PLEKHG4 – Puratrophin-1 in Homo sapiens

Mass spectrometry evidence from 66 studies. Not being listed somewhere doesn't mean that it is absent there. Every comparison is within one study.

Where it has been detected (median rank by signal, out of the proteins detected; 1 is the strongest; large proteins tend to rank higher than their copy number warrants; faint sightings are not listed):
* D283 Med cells | no. 1400 of 9600 (1 study)
* AMO-1 cells | no. 1700 of 5300 (1 study)
* A1847 cells | no. 1800 of 4400 (1 study)
* 143B cells | no. 1900 of 4500 (1 study)
* MEL202 R625G-DEG cells | no. 3200 of 7900 (1 study)
* blastocyst | no. 2800 of 5800 (1 study)
* cervical squamous cell carcinoma cells | no. 3000 of 6300 (1 study)
* testis | no. 3000 of 5700 (1 study)
* MDA-MB-468 cells | no. 4100 of 11000 (1 study)
* head and neck squamous cell carcinoma tumor | no. 4000 of 9200 (1 study)
* OVCAR-8 cells | no. 3500 of 6300 (2 studies, 3300 to 3700)
* EA.hy926 cells | no. 4000 of 7900 (2 studies, 3200 to 4700)
* MelJuSo cells | no. 3700 of 6700 (1 study)
* mesenchymal stem cells | no. 3700 of 6300 (1 study)
* SK-MEL-28 cells | no. 4900 of 11000 (1 study)
* NCI-H2030 cells | no. 3600 of 5600 (2 studies, 3300 to 3900)
* Jurkat cells | no. 4200 of 7600 (4 studies, 3000 to 5500)
* KYSE-270 cells | no. 4400 of 8300 (1 study)
* patient-derived tumoroids | no. 4000 of 6600 (1 study)
* melanoma cells | no. 4300 of 7400 (1 study)
* Merkel cell carcinoma xenograft tumor (Homo sapiens with Mus musculus) | no. 5400 of 11000 (1 study)
* KM12 cells | no. 4300 of 6700 (1 study)
* SH-SY5Y cells | no. 5100 of 9400 (3 studies, 4300 to 6400)
* NB1 cells | no. 4900 of 8300 (2 studies, 4200 to 5700)
* RCC4 cells | no. 4400 of 6300 (1 study)
* LS180 cells | no. 5900 of 11000 (1 study)
* KCNR cells | no. 5300 of 8700 (1 study)
* SK-MEL-2 cells | no. 5100 of 8000 (1 study)
* bone marrow mesenchymal stem cells | no. 4800 of 7100 (1 study)
* HEK293 cells | no. 5400 of 8700 (1 study)
* COR-L24 cells | no. 5400 of 8500 (1 study)
* JJN-3 cells | no. 5400 of 8400 (1 study)
* osteoblasts | no. 4900 of 7100 (1 study)
* SK-MEL-147 cells | no. 5200 of 8000 (1 study)
* BT-20 cells | no. 5300 of 8100 (1 study)
* U2OS cells | no. 5200 of 7700 (2 studies, 3400 to 7000)
* MAST109 cells | no. 5600 of 8700 (1 study)
* MDA-MB-231 cells | no. 5800 of 9400 (3 studies, 5700 to 6400)
* lymphoma cell lines | no. 5800 of 9100 (1 study)
* HEK293T cells | no. 5500 of 8300 (2 studies, 5500 to 5600)
* HCT116 cells | no. 6100 of 9900 (2 studies, 6100 to 6200)
* HAP1 cells | no. 6000 of 9000 (2 studies, 5700 to 6200)
* HT-29 cells | no. 6200 of 9400 (2 studies)
* PSN1 cells | no. 6100 of 8900 (1 study)
* Huh7 cells | no. 6700 of 11000 (1 study)
* iPSC-derived cardiomyocytes | no. 7600 of 11000 (1 study)

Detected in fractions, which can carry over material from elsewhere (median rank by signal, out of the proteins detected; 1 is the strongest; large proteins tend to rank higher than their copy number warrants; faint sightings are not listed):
* MCF-12F cells, mitochondria | no. 350 of 2100 (1 study)

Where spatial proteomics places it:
* cytosol, including cytoskeleton | HCC827 cells, MCF7 cells, NCI-H322 cells
* cytosol | U2OS cells

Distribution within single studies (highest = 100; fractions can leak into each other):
* LCC2 cells 100, HCC1569 cells 74, HCC1937 cells 65, HCC70 cells 56, down to MCF7 cells 34
* HCC1143 cells 100, BT-20 cells 87, HCC38 cells 82, SUM149PT cells 80, down to MCF7 cells 33
* MDA-MB-453 cells 100, HCC1937 cells 46, SUM185PE cells 40, MDA-MB-231 cells 36, down to HCC2157 cells 27
* RPMI-8402 cells 100, A3 cells 99, P12-ICHIKAWA cells 94, Jurkat cells 73, down to BE-13 cells 11
* T47D cells mitochondria 100, MCF-12F cells mitochondria 10, MDA-MB-231 cells mitochondria 2

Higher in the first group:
* human HEK cells with inducible His-tagged SPG7; doxycycline-induced SPG7 E409Q vs uninduced (DMSO): 1.6× (n=5)
* human LM3 hepatocellular carcinoma cells; MALAT1 knockdown vs negative control: 2.9× (n=3)
* human OCI-Ly18 diffuse large B cell lymphoma cells; EZH2 inhibitor vs DMSO: quantified only in EZH2 inhibitor (n=4)
* human OCI-Ly18 diffuse large B cell lymphoma cells; DOT1L inhibitor plus EZH2 inhibitor vs DMSO: quantified only in Combination (n=4)
* human SW1222 colorectal cancer cells; hypoxia vs normoxia, both at pH 7.4: 1.8× (n=3)
* PMA-differentiated human THP-1 macrophages; MVA infection (12 h) vs mock-infected (12 h): 2.5× (n=2)
* PMA-differentiated human THP-1 macrophages; MVA infection with cytosine arabinoside (12 h) vs mock-infected (12 h): 2.5× (n=2)

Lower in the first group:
* human A1847 ovarian cancer cells; thalidomide-degrader-resistant vs parental: 1.7× (n=4)
* human A375 melanoma cells; CR-1-31-B (10 nM, 36 h) vs DMSO: quantified only in A375 DMSO (n=4)
* human clear cell renal cell carcinoma (ccRCC) cell line cells; STBD1 siRNA knockdown vs control siRNA: 1.6× (n=3)
* human HCT-116 colon cancer cells; CB039 (24 h) vs DMSO: 1.6× (n=4)
* proliferative early-passage human IMR90 lung fibroblasts; DMAG-17 (3 days) vs untreated: quantified only in untreated (n=3)
* H9 human embryonic stem cells differentiating into induced neurons by NGN2 induction; day 6 vs day 0 of neuronal differentiation: 1.6× (n=2)
* H9 human embryonic stem cells differentiating into induced neurons by NGN2 induction; day 8 vs day 0 of neuronal differentiation: 2× (n=2)
* H9 human embryonic stem cells differentiating into induced neurons by NGN2 induction; day 10 vs day 0 of neuronal differentiation: 2.8× (n=2)
* H9 human embryonic stem cells differentiating into induced neurons by NGN2 induction; day 12 vs day 0 of neuronal differentiation: 3.8× (n=2)
* human induced pluripotent stem cells 201B7 vs human dermal fibroblasts HDF1388 in culture; iPSC 201B7 vs parental dermal fibroblasts: 2.3× (n=3)
* human SH-SY5Y neuroblastoma cells; differentiation for 10 days vs undifferentiated, wild type: 4× (n=3)
* human SW1222 colorectal cancer cells; acidic pH 6.4 vs pH 7.4, both in hypoxia: 1.5× (n=3)

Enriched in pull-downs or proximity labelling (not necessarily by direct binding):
* RNA-binding protein pull-downs from human Jurkat T cells co-incubated with EVs from RBE cells; EV RNA-tagged pull-down vs control, 5 h co-incubation: quantified only in EV RNA 5 h (n=3)

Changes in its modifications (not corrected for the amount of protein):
* S142 phosphorylation (Q58EX7): human WM239a melanoma cells stably expressing BRAF V600E; trametinib (1 µM, 2 h) vs DMSO: 2.3× lower (n=4)